Arabidopsis thaliana TIF3H1 – Eukaryotic translation initiation factor 3 subunit H

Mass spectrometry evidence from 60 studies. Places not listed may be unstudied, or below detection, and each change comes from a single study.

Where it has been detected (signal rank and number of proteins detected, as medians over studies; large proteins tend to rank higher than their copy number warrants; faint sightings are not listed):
embryo — #250 of 1900 (1 study)
seed — #860 of 4400 (2 studies, 590 to 1100)
cell suspension culture — #910 of 4800 (1 study)
cultured cells — #840 of 3500 (3 studies, 710 to 1500)
leaf trichomes — #440 of 940 (1 study)
seedling — #930 of 3900 (20 studies, middle half 860 to 1200)
root — #1200 of 5700 (6 studies, 850 to 2400)
leaf epidermis — #990 of 3700 (1 study)
leaf epidermis (Arabidopsis thaliana with Fusarium graminearum) — #1000 of 3600 (1 study)
whole plant — #1200 of 4600 (5 studies, 930 to 1800)
seedling (Arabidopsis thaliana with Actinacidiphila cocklensis) — #910 of 2400 (1 study)
seedling (Arabidopsis thaliana with Actinacidiphila bryophytorum) — #920 of 2400 (1 study)
dry seed — #1100 of 2800 (1 study)
leaf — #1000 of 2600 (11 studies, middle half 950 to 1100)
mature pollen — #1300 of 3700 (1 study)
rosette — #1500 of 4600 (2 studies, 1400 to 1600)
shoot — #1500 of 4400 (5 studies, 870 to 3100)

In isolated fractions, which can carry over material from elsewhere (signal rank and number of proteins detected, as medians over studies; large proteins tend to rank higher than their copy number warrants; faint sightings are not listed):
cell suspension culture, soluble fraction — #560 of 6000 (1 study)
cultured cells, clathrin-coated vesicles — #720 of 3400 (1 study)
cotyledon, soluble fraction — #540 of 1800 (1 study)
seed, monosomes — #1200 of 6300 (1 study)
inflorescence, nuclei-enriched extract — #950 of 3200 (1 study)
seed, polysomes — #1300 of 5300 (1 study)
root, plasma membrane — #1300 of 4800 (1 study)

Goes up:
Arabidopsis thaliana suspension cell cultures; phosphate vs phosphate-starved: 1.5× (n=4)
Arabidopsis thaliana suspension cell cultures; phosphite vs phosphate-starved: 1.5× (n=4)
shoots of Arabidopsis thaliana seedlings; 48 h phosphate resupply vs continued phosphate starvation: 1.6× (n=4)

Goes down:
seeds of Arabidopsis thaliana accession Cvi-0; imbibed (48 h) vs after-ripened seeds, monosomal fraction: 1.9× (n=3)
seeds of Arabidopsis thaliana accession Cvi-0 vs seeds of Arabidopsis thaliana accession Col-0; Cvi-0 vs Col-0, imbibed seeds, monosomal fraction: 2.7× (n=3)
Arabidopsis thaliana Col-0 plants; carbon starvation vs control with carbon: 2.1× (n=4)
Arabidopsis thaliana plants; carbon starvation vs control with carbon, in atg7 knockout: 1.6× (n=4)
Arabidopsis thaliana plants; carbon starvation vs control with carbon, in atg8 nine-gene mutant: 1.7× (n=4)